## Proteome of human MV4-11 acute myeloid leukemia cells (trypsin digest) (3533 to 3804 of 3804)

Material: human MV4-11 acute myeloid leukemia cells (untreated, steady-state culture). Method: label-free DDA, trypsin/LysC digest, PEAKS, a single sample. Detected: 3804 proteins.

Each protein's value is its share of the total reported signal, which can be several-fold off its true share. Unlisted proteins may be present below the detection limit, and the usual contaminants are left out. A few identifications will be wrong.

| symbol | protein name | abundance (ppm) |
| --- | --- | --- |
| MTIF2 | Translation initiation factor IF-2, mitochondrial | 3.8 |
| UBQLN1 | Ubiquilin-1 | 3.8 |
| VPS33B | Vacuolar protein sorting-associated protein 33B | 3.7 |
| RETREG2 | Reticulophagy regulator 2 | 3.7 |
| ERBIN | Erbin | 3.7 |
| MED24 | Mediator of RNA polymerase II transcription subunit 24 | 3.7 |
| CSF1R | Macrophage colony-stimulating factor 1 receptor | 3.7 |
| UBE3C | Ubiquitin-protein ligase E3C | 3.7 |
| C8orf33 | UPF0488 protein C8orf33 | 3.7 |
| MED19 | Mediator of RNA polymerase II transcription subunit 19 | 3.7 |
| TTYH3 | Protein tweety homolog 3 | 3.7 |
| MADD | MAP kinase-activating death domain protein | 3.7 |
| NFATC2IP | NFATC2-interacting protein | 3.7 |
| KDM2A | Lysine-specific demethylase 2A | 3.6 |
| IRF2 | Interferon regulatory factor 2 | 3.6 |
| AK1 | Adenylate kinase isoenzyme 1 | 3.6 |
| NAA25 | N-alpha-acetyltransferase 25, NatB auxiliary subunit | 3.6 |
| ANAPC2 | Anaphase-promoting complex subunit 2 | 3.6 |
| GNB1L | Guanine nucleotide-binding protein subunit beta-like protein 1 | 3.6 |
| CRK | Adapter molecule crk | 3.6 |
| AGO2 | Protein argonaute-2 | 3.6 |
| CSNK1E | Casein kinase I isoform epsilon | 3.6 |
| PDCD2L | Programmed cell death protein 2-like | 3.6 |
| HTRA2 | Serine protease HTRA2, mitochondrial | 3.6 |
| NAA80 | N-alpha-acetyltransferase 80 | 3.6 |
| RIDA | 2-iminobutanoate/2-iminopropanoate deaminase | 3.6 |
| ZC3HC1 | Zinc finger C3HC-type protein 1 | 3.6 |
| PLEKHO2 | Pleckstrin homology domain-containing family O member 2 | 3.6 |
| KIN | DNA/RNA-binding protein KIN17 | 3.6 |
| MLYCD | Malonyl-CoA decarboxylase, mitochondrial | 3.6 |
| DCTN3 | Dynactin subunit 3 | 3.6 |
| PIGN | GPI ethanolamine phosphate transferase 1 | 3.5 |
| GALK2 | N-acetylgalactosamine kinase | 3.5 |
| CASP8AP2 | CASP8-associated protein 2 | 3.5 |
| ATP9B | Probable phospholipid-transporting ATPase IIB | 3.5 |
| PPP6R2 | Serine/threonine-protein phosphatase 6 regulatory subunit 2 | 3.5 |
| PTPRR | Receptor-type tyrosine-protein phosphatase R | 3.5 |
| SUV39H1 | Histone-lysine N-methyltransferase SUV39H1 | 3.5 |
| UACA | Uveal autoantigen with coiled-coil domains and ankyrin repeats | 3.5 |
| DGKZ | Diacylglycerol kinase zeta | 3.5 |
| CYTH4 | Cytohesin-4 | 3.5 |
| PREPL | Prolyl endopeptidase-like | 3.5 |
| MAD1L1 | Mitotic spindle assembly checkpoint protein MAD1 | 3.5 |
| PRPF38B | Pre-mRNA-splicing factor 38B | 3.5 |
| RBM10 | RNA-binding protein 10 | 3.5 |
| DHRS1 | Dehydrogenase/reductase SDR family member 1 | 3.5 |
| KCTD10 | BTB/POZ domain-containing adapter for CUL3-mediated RhoA degradation protein 3 | 3.5 |
| ACTR1B | Beta-centractin | 3.5 |
| TRAPPC1 | Trafficking protein particle complex subunit 1 | 3.4 |
| MTF2 | Metal-response element-binding transcription factor 2 | 3.4 |
| SENP1 | Sentrin-specific protease 1 | 3.4 |
| DCAF5 | DDB1- and CUL4-associated factor 5 | 3.4 |
| POF1B | Protein POF1B | 3.4 |
| LARS2 | Leucine--tRNA ligase, mitochondrial | 3.4 |
| SNUPN | Snurportin-1 | 3.4 |
| TTI2 | TELO2-interacting protein 2 | 3.4 |
| MCEMP1 | Mast cell-expressed membrane protein 1 | 3.4 |
| MON2 | Protein MON2 homolog | 3.4 |
| POLG | DNA polymerase subunit gamma-1 | 3.4 |
| CDK7 | Cyclin-dependent kinase 7 | 3.4 |
| SLC25A20 | Mitochondrial carnitine/acylcarnitine carrier protein | 3.4 |
| SSH3 | Protein phosphatase Slingshot homolog 3 | 3.4 |
| KLHDC4 | Kelch domain-containing protein 4 | 3.4 |
| WDFY4 | WD repeat- and FYVE domain-containing protein 4 | 3.3 |
| USE1 | Vesicle transport protein USE1 | 3.3 |
| MILR1 | Allergin-1 | 3.3 |
| FGL2 | Fibroleukin | 3.3 |
| SLC30A9 | Proton-coupled zinc antiporter SLC30A9, mitochondrial | 3.3 |
| RFX7 | DNA-binding protein RFX7 | 3.3 |
| ICAM2 | Intercellular adhesion molecule 2 | 3.3 |
| GCC2 | GRIP and coiled-coil domain-containing protein 2 | 3.3 |
| SLC39A11 | Zinc transporter ZIP11 | 3.3 |
| MED16 | Mediator of RNA polymerase II transcription subunit 16 | 3.3 |
| VAV2 | Guanine nucleotide exchange factor VAV2 | 3.3 |
| EHMT2 | Histone-lysine N-methyltransferase EHMT2 | 3.2 |
| NDRG3 | Protein NDRG3 | 3.2 |
| CEBPB | CCAAT/enhancer-binding protein beta | 3.2 |
| GTPBP6 | Putative GTP-binding protein 6 | 3.2 |
| ZFAND3 | AN1-type zinc finger protein 3 | 3.2 |
| SYNE3 | Nesprin-3 | 3.2 |
| SLC66A2 | Solute carrier family 66 member 2 | 3.2 |
| BLOC1S5 | Biogenesis of lysosome-related organelles complex 1 subunit 5 | 3.2 |
| PLEKHF2 | Pleckstrin homology domain-containing family F member 2 | 3.2 |
| CDC45 | Cell division control protein 45 homolog | 3.2 |
| XYLB | Xylulose kinase | 3.2 |
| RARS2 | Probable arginine--tRNA ligase, mitochondrial | 3.2 |
| ZC3H7B | Zinc finger CCCH domain-containing protein 7B | 3.2 |
| SASH3 | SAM and SH3 domain-containing protein 3 | 3.2 |
| PLAU | Urokinase-type plasminogen activator | 3.2 |
| DPH2 | 2-(3-amino-3-carboxypropyl)histidine synthase subunit 2 | 3.2 |
| CD300A | CMRF35-like molecule 8 | 3.2 |
| UBA7 | Ubiquitin-like modifier-activating enzyme 7 | 3.2 |
| SAP130 | Histone deacetylase complex subunit SAP130 | 3.1 |
| CDK11B | Cyclin-dependent kinase 11B | 3.1 |
| COMMD1 | COMM domain-containing protein 1 | 3.1 |
| ANKLE2 | Ankyrin repeat and LEM domain-containing protein 2 | 3.1 |
| MPHOSPH6 | M-phase phosphoprotein 6 | 3.1 |
| CBR4 | 3-oxoacyl-[acyl-carrier-protein] reductase | 3.1 |
| RAB9A | Ras-related protein Rab-9A | 3.1 |
| ZC3H8 | Zinc finger CCCH domain-containing protein 8 | 3.1 |
| LRMDA | Leucine-rich melanocyte differentiation-associated protein | 3.1 |
| PCBD1 | Pterin-4-alpha-carbinolamine dehydratase | 3.1 |
| NVL | Nuclear valosin-containing protein-like | 3.1 |
| RHOT1 | Mitochondrial Rho GTPase 1 | 3.1 |
| ARHGAP9 | Rho GTPase-activating protein 9 | 3.1 |
| SHARPIN | Sharpin | 3.1 |
| XPC | DNA repair protein complementing XP-C cells | 3.1 |
| TYK2 | Non-receptor tyrosine-protein kinase TYK2 | 3.1 |
| CD209 | CD209 antigen | 3.1 |
| SNX8 | Sorting nexin-8 | 3 |
| BORCS7 | BLOC-1-related complex subunit 7 | 3 |
| TDP2 | Tyrosyl-DNA phosphodiesterase 2 | 3 |
| FAM111A | Serine protease FAM111A | 3 |
| ARRB2 | Beta-arrestin-2 | 3 |
| TBP | TATA-box-binding protein | 3 |
| HSD17B7 | 3-keto-steroid reductase/17-beta-hydroxysteroid dehydrogenase 7 | 3 |
| IMPACT | Protein IMPACT | 3 |
| EPB41 | Protein 4.1 | 3 |
| PEX11B | Peroxisomal membrane protein 11B | 3 |
| NUDT19 | Acyl-coenzyme A diphosphatase NUDT19 | 3 |
| FBXO4 | F-box only protein 4 | 3 |
| ZNF592 | Zinc finger protein 592 | 3 |
| KDM3A | Lysine-specific demethylase 3A | 3 |
| GOLGA7 | Golgin subfamily A member 7 | 3 |
| POLRMT | DNA-directed RNA polymerase, mitochondrial | 2.9 |
| TMEM161A | Transmembrane protein 161A | 2.9 |
| FAM20B | Glycosaminoglycan xylosylkinase | 2.9 |
| QNG1 | Queuosine 5'-phosphate N-glycosylase/hydrolase | 2.9 |
| C15orf39 | Uncharacterized protein C15orf39 | 2.9 |
| GID8 | Glucose-induced degradation protein 8 homolog | 2.9 |
| SEC24B | Protein transport protein Sec24B | 2.9 |
| HAUS6 | HAUS augmin-like complex subunit 6 | 2.9 |
| LMO2 | Rhombotin-2 | 2.9 |
| GLTP | Glycolipid transfer protein | 2.9 |
| TRAPPC12 | Trafficking protein particle complex subunit 12 | 2.9 |
| BABAM1 | BRISC and BRCA1-A complex member 1 | 2.9 |
| GRPEL2 | GrpE protein homolog 2, mitochondrial | 2.9 |
| SLC25A22 | Mitochondrial glutamate carrier 1 | 2.9 |
| ABHD16A | Phosphatidylserine lipase ABHD16A | 2.9 |
| PICK1 | PRKCA-binding protein | 2.9 |
| ZFYVE19 | Abscission/NoCut checkpoint regulator | 2.9 |
| UBE3A | Ubiquitin-protein ligase E3A | 2.9 |
| IGSF8 | Immunoglobulin superfamily member 8 | 2.9 |
| EMC10 | ER membrane protein complex subunit 10 | 2.9 |
| SPINDOC | Spindlin interactor and repressor of chromatin-binding protein | 2.8 |
| PCYOX1L | Prenylcysteine oxidase 1-like | 2.8 |
| ARHGEF12 | Rho guanine nucleotide exchange factor 12 | 2.8 |
| ASL | Argininosuccinate lyase | 2.8 |
| GEMIN2 | Gem-associated protein 2 | 2.8 |
| NUFIP1 | FMR1-interacting protein NUFIP1 | 2.8 |
| NBAS | NBAS subunit of NRZ tethering complex | 2.8 |
| VPS45 | Vacuolar protein sorting-associated protein 45 | 2.8 |
| ZBTB14 | Zinc finger and BTB domain-containing protein 14 | 2.8 |
| HECTD3 | E3 ubiquitin-protein ligase HECTD3 | 2.8 |
| CACTIN | Splicing factor Cactin | 2.8 |
| STK11IP | Serine/threonine-protein kinase 11-interacting protein | 2.8 |
| SMPD4 | Sphingomyelin phosphodiesterase 4 | 2.8 |
| NT5DC2 | 5'-nucleotidase domain-containing protein 2 | 2.8 |
| LYPLAL1 | Lysophospholipase-like protein 1 | 2.8 |
| NDUFB7 | NADH dehydrogenase [ubiquinone] 1 beta subcomplex subunit 7 | 2.8 |
| LENG8 | Leukocyte receptor cluster member 8 | 2.7 |
| VPS36 | Vacuolar protein-sorting-associated protein 36 | 2.7 |
| SH3BP5L | SH3 domain-binding protein 5-like | 2.7 |
| UXT | Protein UXT | 2.7 |
| CDC27 | Cell division cycle protein 27 homolog | 2.7 |
| ZNHIT2 | Zinc finger HIT domain-containing protein 2 | 2.7 |
| AKAP11 | A-kinase anchor protein 11 | 2.7 |
| VPS33A | Vacuolar protein sorting-associated protein 33A | 2.7 |
| DOP1B | Protein DOP1B | 2.7 |
| DENND4A | C-myc promoter-binding protein | 2.7 |
| ARHGAP27 | Rho GTPase-activating protein 27 | 2.6 |
| MIS18A | Protein Mis18-alpha | 2.6 |
| FES | Tyrosine-protein kinase Fes/Fps | 2.6 |
| TIMM23 | Mitochondrial import inner membrane translocase subunit Tim23 | 2.6 |
| LDLR | Low-density lipoprotein receptor | 2.6 |
| DNAJB2 | DnaJ homolog subfamily B member 2 | 2.6 |
| ARL3 | ADP-ribosylation factor-like protein 3 | 2.6 |
| SERF2 | Small EDRK-rich factor 2 | 2.6 |
| FCHSD2 | F-BAR and double SH3 domains protein 2 | 2.6 |
| IRAK3 | Interleukin-1 receptor-associated kinase 3 | 2.6 |
| MMAA | Methylmalonic aciduria type A protein, mitochondrial | 2.6 |
| FBRS | Probable fibrosin-1 | 2.6 |
| SACS | Sacsin | 2.6 |
| STX5 | Syntaxin-5 | 2.6 |
| TTC27 | Tetratricopeptide repeat protein 27 | 2.6 |
| TIMM10B | Mitochondrial import inner membrane translocase subunit Tim10 B | 2.6 |
| SHOC2 | Leucine-rich repeat protein SHOC-2 | 2.6 |
| TRMT5 | tRNA (guanine(37)-N(1))-methyltransferase | 2.5 |
| SCML2 | Sex comb on midleg-like protein 2 | 2.5 |
| NMRAL1 | NmrA-like family domain-containing protein 1 | 2.5 |
| UBE2Q1 | Ubiquitin-conjugating enzyme E2 Q1 | 2.5 |
| CHMP1B | Charged multivesicular body protein 1b | 2.5 |
| PRRC2B | Protein PRRC2B | 2.5 |
| TTC17 | Tetratricopeptide repeat protein 17 | 2.5 |
| R3HDM1 | R3H domain-containing protein 1 | 2.5 |
| PHLPP1 | PH domain leucine-rich repeat-containing protein phosphatase 1 | 2.5 |
| PTCD2 | Pentatricopeptide repeat-containing protein 2, mitochondrial | 2.5 |
| VMA12 | Vacuolar ATPase assembly protein VMA12 | 2.5 |
| ANKLE1 | Ankyrin repeat and LEM domain-containing protein 1 | 2.5 |
| DLGAP5 | Disks large-associated protein 5 | 2.5 |
| ENDOG | Endonuclease G, mitochondrial | 2.5 |
| SDHC | Succinate dehydrogenase cytochrome b560 subunit, mitochondrial | 2.5 |
| CNTROB | Centrobin | 2.4 |
| VPS35L | VPS35 endosomal protein-sorting factor-like | 2.4 |
| PHC3 | Polyhomeotic-like protein 3 | 2.4 |
| BMI1 | Polycomb complex protein BMI-1 | 2.4 |
| ZNF551 | Zinc finger protein 551 | 2.4 |
| SLC27A1 | Long-chain fatty acid transport protein 1 | 2.4 |
| CDC37L1 | Hsp90 co-chaperone Cdc37-like 1 | 2.4 |
| VPS39 | Vam6/Vps39-like protein | 2.4 |
| MAST3 | Microtubule-associated serine/threonine-protein kinase 3 | 2.4 |
| APBB1 | Amyloid beta precursor protein binding family B member 1 | 2.4 |
| POLR3D | DNA-directed RNA polymerase III subunit RPC4 | 2.4 |
| SOS1 | Son of sevenless homolog 1 | 2.4 |
| SPRYD7 | SPRY domain-containing protein 7 | 2.4 |
| ORC1 | Origin recognition complex subunit 1 | 2.4 |
| STEEP1 | STING ER exit protein | 2.4 |
| ANKRD52 | Serine/threonine-protein phosphatase 6 regulatory ankyrin repeat subunit C | 2.4 |
| DDX59 | Probable ATP-dependent RNA helicase DDX59 | 2.4 |
| CPQ | Carboxypeptidase Q | 2.4 |
| SLC35E1 | Solute carrier family 35 member E1 | 2.4 |
| TRIM4 | E3 ubiquitin-protein ligase TRIM4 | 2.4 |
| ANKRD54 | Ankyrin repeat domain-containing protein 54 | 2.4 |
| SASH1 | SAM and SH3 domain-containing protein 1 | 2.4 |
| DNAJC1 | DnaJ homolog subfamily C member 1 | 2.3 |
| KLF13 | Krueppel-like factor 13 | 2.3 |
| COQ3 | Ubiquinone biosynthesis O-methyltransferase, mitochondrial | 2.3 |
| COMMD7 | COMM domain-containing protein 7 | 2.3 |
| GALNS | N-acetylgalactosamine-6-sulfatase | 2.3 |
| GOSR1 | Golgi SNAP receptor complex member 1 | 2.3 |
| ENO2 | Gamma-enolase | 2.3 |
| TXNL4A | Thioredoxin-like protein 4A | 2.3 |
| MVK | Mevalonate kinase | 2.3 |
| TANGO2 | Transport and Golgi organization protein 2 homolog | 2.2 |
| OSBPL9 | Oxysterol-binding protein-related protein 9 | 2.2 |
| ELP4 | Elongator complex protein 4 | 2.2 |
| MARS2 | Methionine--tRNA ligase, mitochondrial | 2.2 |
| RNF13 | E3 ubiquitin-protein ligase RNF13 | 2.2 |
| ISG20L2 | Interferon-stimulated 20 kDa exonuclease-like 2 | 2.2 |
| SRPK2 | SRSF protein kinase 2 | 2.2 |
| INPP5K | Inositol polyphosphate 5-phosphatase K | 2.1 |
| MBD1 | Methyl-CpG-binding domain protein 1 | 2.1 |
| IPO8 | Importin-8 | 2.1 |
| WDFY3 | WD repeat and FYVE domain-containing protein 3 | 2.1 |
| MANBA | Beta-mannosidase | 2.1 |
| GSK3A | Glycogen synthase kinase-3 alpha | 2.1 |
| PRKD2 | Serine/threonine-protein kinase D2 | 2.1 |
| VARS2 | Valine--tRNA ligase, mitochondrial | 2 |
| TRAPPC6B | Trafficking protein particle complex subunit 6B | 2 |
| ADAM15 | Disintegrin and metalloproteinase domain-containing protein 15 | 2 |
| LRRC58 | Leucine-rich repeat-containing protein 58 | 2 |
| MRM3 | rRNA methyltransferase 3, mitochondrial | 2 |
| DPH6 | Diphthine--ammonia ligase | 1.9 |
| GLRX2 | Glutaredoxin-2, mitochondrial | 1.8 |
| SMPD2 | Sphingomyelin phosphodiesterase 2 | 1.8 |
| SASS6 | Spindle assembly abnormal protein 6 homolog | 1.8 |
| MRPL55 | Large ribosomal subunit protein mL55 | 1.8 |
| UBR3 | E3 ubiquitin-protein ligase UBR3 | 1.8 |
| PARP4 | Protein mono-ADP-ribosyltransferase PARP4 | 1.8 |
| PIAS4 | E3 SUMO-protein ligase PIAS4 | 1.8 |
| XYLT1 | Xylosyltransferase 1 | 1.8 |
| TMC8 | Transmembrane channel-like protein 8 | 1.8 |
| STARD3NL | STARD3 N-terminal-like protein | 1.8 |
| TMF1 | TATA element modulatory factor | 1.7 |
| AGFG2 | Arf-GAP domain and FG repeat-containing protein 2 | 1.7 |
| CMC1 | COX assembly mitochondrial protein homolog | 1.7 |
| MICALL1 | MICAL-like protein 1 | 1.7 |
| INO80 | Chromatin-remodeling ATPase INO80 | 1.7 |
| NBR1 | Next to BRCA1 gene 1 protein | 1.6 |
| ZGPAT | Zinc finger CCCH-type with G patch domain-containing protein | 1.3 |
| FGFR1OP2 | FGFR1 oncogene partner 2 | 1.3 |
| SMAD2 | Mothers against decapentaplegic homolog 2 | 1.1 |